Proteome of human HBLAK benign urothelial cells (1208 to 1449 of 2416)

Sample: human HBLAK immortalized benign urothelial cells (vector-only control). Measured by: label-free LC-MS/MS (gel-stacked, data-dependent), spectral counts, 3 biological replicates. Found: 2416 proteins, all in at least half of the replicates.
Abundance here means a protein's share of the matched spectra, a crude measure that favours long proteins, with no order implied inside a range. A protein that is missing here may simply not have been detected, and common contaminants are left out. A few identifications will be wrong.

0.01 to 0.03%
  ACSL1 (Long-chain-fatty-acid--CoA ligase 1)
  ACTB (Actin, cytoplasmic 1)
  ACTR2 (Actin-related protein 2)
  AFDN (Afadin)
  AHCY (Adenosylhomocysteinase)
  AIMP2 (Aminoacyl tRNA synthase complex-interacting multifunctional protein 2)
  ALCAM (CD166 antigen)
  ALDOC (Fructose-bisphosphate aldolase C)
  ALG5 (Dolichyl-phosphate beta-glucosyltransferase)
  ANO6 (Anoctamin-6)
  ANXA3 (Annexin A3)
  AP1M1 (AP-1 complex subunit mu-1)
  AP2S1 (AP-2 complex subunit sigma)
  APEH (Acylamino-acid-releasing enzyme)
  ARF6 (ADP-ribosylation factor 6)
  ARL1 (ADP-ribosylation factor-like protein 1)
  ARL8B (ADP-ribosylation factor-like protein 8B)
  ARSA (Arylsulfatase A)
  ATL2 (Atlastin-2)
  ATP2C1 (Calcium-transporting ATPase type 2C member 1)
  ATP5ME (ATP synthase F(0) complex subunit e, mitochondrial)
  ATP6V0A1 (V-type proton ATPase 116 kDa subunit a 1)
  ATP6V1C1 (V-type proton ATPase subunit C 1)
  B2M (Beta-2-microglobulin)
  BCAP31 (B-cell receptor-associated protein 31)
  BCKDHA (2-oxoisovalerate dehydrogenase subunit alpha, mitochondrial)
  BCL2L13 (Bcl-2-like protein 13)
  CACYBP (Calcyclin-binding protein)
  CAPG (Macrophage-capping protein)
  CAPZA2 (F-actin-capping protein subunit alpha-2)
  CCNK (Cyclin-K)
  CDC37 (Hsp90 co-chaperone Cdc37)
  CDS2 (Phosphatidate cytidylyltransferase 2)
  COPS2 (COP9 signalosome complex subunit 2)
  CPNE1 (Copine-1)
  CPNE3 (Copine-3)
  CRYBG1 (Beta/gamma crystallin domain-containing protein 1)
  CTNNBL1 (Beta-catenin-like protein 1)
  CUX1 (Homeobox protein cut-like 1)
  DAD1 (Dolichyl-diphosphooligosaccharide--protein glycosyltransferase subunit DAD1)
  DCXR (L-xylulose reductase)
  DDB2 (DNA damage-binding protein 2)
  DHX29 (ATP-dependent RNA helicase DHX29)
  DHX30 (ATP-dependent RNA helicase DHX30)
  DIDO1 (Death-inducer obliterator 1)
  DNAJB1 (DnaJ homolog subfamily B member 1)
  DNM1L (Dynamin-1-like protein)
  DOCK7 (Dedicator of cytokinesis protein 7)
  DTX3L (E3 ubiquitin-protein ligase DTX3L)
  DTYMK (Thymidylate kinase)
  ECI1 (Enoyl-CoA delta isomerase 1, mitochondrial)
  EIF3G (Eukaryotic translation initiation factor 3 subunit G)
  EIF3M (Eukaryotic translation initiation factor 3 subunit M)
  EMC2 (ER membrane protein complex subunit 2)
  ENDOD1 (Endonuclease domain-containing 1 protein)
  EPS15 (Epidermal growth factor receptor substrate 15)
  EPS15L1 (Epidermal growth factor receptor substrate 15-like 1)
  ERBIN (Erbin)
  ERLIN1 (Erlin-1)
  ETFDH (Electron transfer flavoprotein-ubiquinone oxidoreductase, mitochondrial)
  EXOSC7 (Exosome complex component RRP42)
  EXOSC8 (Exosome complex component RRP43)
  FAM98B (Protein FAM98B)
  FKBP5 (Peptidyl-prolyl cis-trans isomerase FKBP5)
  FNDC3A (Fibronectin type-III domain-containing protein 3A)
  FTL (Ferritin light chain)
  GNL2 (Nucleolar GTP-binding protein 2)
  GOLGA4 (Golgin subfamily A member 4)
  GOLT1B (Vesicle transport protein GOT1B)
  GSTK1 (Glutathione S-transferase kappa 1)
  GTPBP4 (GTP-binding protein 4)
  H2AC21 (Histone H2A type 2-B)
  H2AZ1 (Histone H2A.Z)
  HDAC3 (Histone deacetylase 3)
  HDHD3 (Haloacid dehalogenase-like hydrolase domain-containing protein 3)
  HLA-B (HLA class I histocompatibility antigen, B alpha chain)
  HTATSF1 (17S U2 SnRNP complex component HTATSF1)
  ICAM1 (Intercellular adhesion molecule 1)
  IL1RAP (Interleukin-1 receptor accessory protein)
  INTS7 (Integrator complex subunit 7)
  ITGA5 (Integrin alpha-5)
  ITPRID2 (Protein ITPRID2)
  KPNA2 (Importin subunit alpha-1)
  LARS1 (Leucine--tRNA ligase, cytoplasmic)
  LIN7C (Protein lin-7 homolog C)
  LIPA (Lysosomal acid lipase/cholesteryl ester hydrolase)
  LPCAT2 (Lysophosphatidylcholine acyltransferase 2)
  LPGAT1 (Acyl-CoA:lysophosphatidylglycerol acyltransferase 1)
  LRPAP1 (Alpha-2-macroglobulin receptor-associated protein)
  LRRC1 (Leucine-rich repeat-containing protein 1)
  M6PR (Cation-dependent mannose-6-phosphate receptor)
  MAGT1 (Dolichyl-diphosphooligosaccharide--protein glycosyltransferase subunit MAGT1)
  MAN1A2 (Mannosyl-oligosaccharide 1,2-alpha-mannosidase IB)
  MARCHF5 (E3 ubiquitin-protein ligase MARCHF5)
  MDH1 (Malate dehydrogenase, cytoplasmic)
  MGST3 (Glutathione S-transferase 3, mitochondrial)
  MRPL12 (Large ribosomal subunit protein bL12m)
  MRPL13 (Large ribosomal subunit protein uL13m)
  MRPL45 (Large ribosomal subunit protein mL45)
  MRPL58 (Large ribosomal subunit protein mL62)
  MRPS31 (Small ribosomal subunit protein mS31)
  MRPS35 (Small ribosomal subunit protein mS35)
  MT-CO2 (Cytochrome c oxidase subunit 2)
  MTA1 (Metastasis-associated protein MTA1)
  MTDH (Protein LYRIC)
  MTX2 (Metaxin-2)
  NAP1L4 (Nucleosome assembly protein 1-like 4)
  NBAS (NBAS subunit of NRZ tethering complex)
  NBN (Nibrin)
  NCOA5 (Nuclear receptor coactivator 5)
  NDUFA13 (NADH dehydrogenase [ubiquinone] 1 alpha subcomplex subunit 13)
  NDUFB10 (NADH dehydrogenase [ubiquinone] 1 beta subcomplex subunit 10)
  NDUFB3 (NADH dehydrogenase [ubiquinone] 1 beta subcomplex subunit 3)
  NELFCD (Negative elongation factor C/D)
  NEO1 (Neogenin)
  NIPSNAP2 (Protein NipSnap homolog 2)
  NIT2 (Omega-amidase NIT2)
  NME1 (Nucleoside diphosphate kinase A)
  NOLC1 (Nucleolar and coiled-body phosphoprotein 1)
  NOP14 (Nucleolar protein 14)
  NPM3 (Nucleoplasmin-3)
  NUDT19 (Acyl-coenzyme A diphosphatase NUDT19)
  NUP35 (Nucleoporin NUP35)
  NUP37 (Nucleoporin Nup37)
  ODR4 (Protein odr-4 homolog)
  OXSM (3-oxoacyl-[acyl-carrier-protein] synthase, mitochondrial)
  PA2G4 (Proliferation-associated protein 2G4)
  PABPC4 (Polyadenylate-binding protein 4)
  PABPN1 (Polyadenylate-binding protein 2)
  PDCD6 (Programmed cell death protein 6)
  PDLIM4 (PDZ and LIM domain protein 4)
  PES1 (Pescadillo homolog)
  PEX11B (Peroxisomal membrane protein 11B)
  PEX14 (Peroxisomal membrane protein PEX14)
  PGAM1 (Phosphoglycerate mutase 1)
  PHF14 (PHD finger protein 14)
  PHF3 (PHD finger protein 3)
  PHGDH (D-3-phosphoglycerate dehydrogenase)
  PKP1 (Plakophilin-1)
  PKP2 (Plakophilin-2)
  PLRG1 (Pleiotropic regulator 1)
  PNN (Pinin)
  POLR1C (DNA-directed RNA polymerases I and III subunit RPAC1)
  POLR2C (DNA-directed RNA polymerase II subunit RPB3)
  POLR2H (DNA-directed RNA polymerases I, II, and III subunit RPABC3)
  PPOX (Protoporphyrinogen oxidase)
  PPP4R3A (Serine/threonine-protein phosphatase 4 regulatory subunit 3A)
  PRORP (Mitochondrial ribonuclease P catalytic subunit)
  PSMA1 (Proteasome subunit alpha type-1)
  PSMB2 (Proteasome subunit beta type-2)
  PSMB6 (Proteasome subunit beta type-6)
  PSMD12 (26S proteasome non-ATPase regulatory subunit 12)
  PSMD5 (26S proteasome non-ATPase regulatory subunit 5)
  PTPMT1 (Phosphatidylglycerophosphatase and protein-tyrosine phosphatase 1)
  PURA (Transcriptional activator protein Pur-alpha)
  PYGL (Glycogen phosphorylase, liver form)
  QSOX2 (Sulfhydryl oxidase 2)
  RAB1B (Ras-related protein Rab-1B)
  RAB38 (Ras-related protein Rab-38)
  RAB5A (Ras-related protein Rab-5A)
  RAI14 (Ankycorbin)
  RALA (Ras-related protein Ral-A)
  RAVER1 (Ribonucleoprotein PTB-binding 1)
  RBM12 (RNA-binding protein 12)
  RBM15 (RNA-binding protein 15)
  RBM17 (Splicing factor 45)
  RBM22 (Pre-mRNA-splicing factor RBM22)
  RBM4 (RNA-binding protein 4)
  RBM45 (RNA-binding protein 45)
  RCL1 (RNA 3'-terminal phosphate cyclase-like protein)
  RFC4 (Replication factor C subunit 4)
  RHOB (Rho-related GTP-binding protein RhoB)
  RMDN3 (Regulator of microtubule dynamics protein 3)
  RNF213 (E3 ubiquitin-protein ligase RNF213)
  RP2 (Protein XRP2)
  RPL15 (Large ribosomal subunit protein eL15)
  RPL3 (Large ribosomal subunit protein uL3)
  RPL7 (Large ribosomal subunit protein uL30)
  RPS11 (Small ribosomal subunit protein uS17)
  RPS18 (Small ribosomal subunit protein uS13)
  RPS2 (Small ribosomal subunit protein uS5)
  RPS7 (Small ribosomal subunit protein eS7)
  RRS1 (Ribosome biogenesis regulatory protein homolog)
  SAMM50 (Sorting and assembly machinery component 50 homolog)
  SCAF4 (SR-related and CTD-associated factor 4)
  SCAMP1 (Secretory carrier-associated membrane protein 1)
  SCAMP3 (Secretory carrier-associated membrane protein 3)
  SCFD2 (Sec1 family domain-containing protein 2)
  SEPTIN8 (Septin-8)
  SET (Protein SET)
  SF3A2 (Splicing factor 3A subunit 2)
  SKIC8 (Superkiller complex protein 8)
  SLC12A2 (Solute carrier family 12 member 2)
  SLC12A4 (Solute carrier family 12 member 4)
  SLC25A22 (Mitochondrial glutamate carrier 1)
  SLIRP (SRA stem-loop-interacting RNA-binding protein, mitochondrial)
  SMPD4 (Sphingomyelin phosphodiesterase 4)
  SNRPGP15 (Putative small nuclear ribonucleoprotein G-like protein 15)
  SPARC (SPARC)
  SPPL2A (Signal peptide peptidase-like 2A)
  SQLE (Squalene monooxygenase)
  SRRM2 (Serine/arginine repetitive matrix protein 2)
  STAG2 (Cohesin subunit SA-2)
  STING1 (Stimulator of interferon genes protein)
  STIP1 (Stress-induced-phosphoprotein 1)
  STK24 (Serine/threonine-protein kinase 24)
  STON2 (Stonin-2)
  SUMF2 (Inactive C-alpha-formylglycine-generating enzyme 2)
  SUN1 (SUN domain-containing protein 1)
  SYNPO (Synaptopodin)
  TACO1 (Translational activator of cytochrome c oxidase 1)
  TAP2 (Antigen peptide transporter 2)
  TAPBP (Tapasin)
  TIAL1 (Nucleolysin TIAR)
  TMEM165 (Putative divalent cation/proton antiporter TMEM165)
  TMEM214 (Transmembrane protein 214)
  TMEM245 (Transmembrane protein 245)
  TMOD3 (Tropomodulin-3)
  TMX4 (Thioredoxin-related transmembrane protein 4)
  TOMM22 (Mitochondrial import receptor subunit TOM22 homolog)
  TPBG (Trophoblast glycoprotein)
  TRIM25 (E3 ubiquitin/ISG15 ligase TRIM25)
  TRIM4 (E3 ubiquitin-protein ligase TRIM4)
  TSFM (Elongation factor Ts, mitochondrial)
  TUBB4B (Tubulin beta-4B chain)
  TXN (Thioredoxin)
  UBAP2L (Ubiquitin-associated protein 2-like)
  UFD1 (Ubiquitin recognition factor in ER-associated degradation protein 1)
  UQCRQ (Cytochrome b-c1 complex subunit 8)
  USP10 (Ubiquitin carboxyl-terminal hydrolase 10)
  UTP3 (Something about silencing protein 10)
  UTP4 (U3 small nucleolar RNA-associated protein 4 homolog)
  UTP6 (U3 small nucleolar RNA-associated protein 6 homolog)
  VARS1 (Valine--tRNA ligase)
  VAT1 (Synaptic vesicle membrane protein VAT-1 homolog)
  WASF2 (Actin-binding protein WASF2)
  WDR74 (WD repeat-containing protein 74)
  WRNIP1 (ATPase WRNIP1)
  YES1 (Tyrosine-protein kinase Yes)
  YLPM1 (YLP motif-containing protein 1)
  YWHAG (14-3-3 protein gamma)
  ZNF207 (BUB3-interacting and GLEBS motif-containing protein ZNF207)